# NMNAT1 Nicotinamide mononucleotide adenylyltransferas 1-like protein in Equus caballus

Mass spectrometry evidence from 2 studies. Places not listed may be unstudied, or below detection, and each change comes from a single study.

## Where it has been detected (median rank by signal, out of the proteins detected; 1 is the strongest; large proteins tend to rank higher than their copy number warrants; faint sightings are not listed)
* superficial digital flexor tendon	#2200 of 4600 (1 study)
* left ventricle	#2400 of 4500 (1 study)
* deep digital flexor tendon	#2500 of 3900 (1 study)
* right ventricle	#2900 of 4600 (1 study)
* left atrium	#3000 of 4500 (1 study)
* right atrium	#3100 of 4800 (1 study)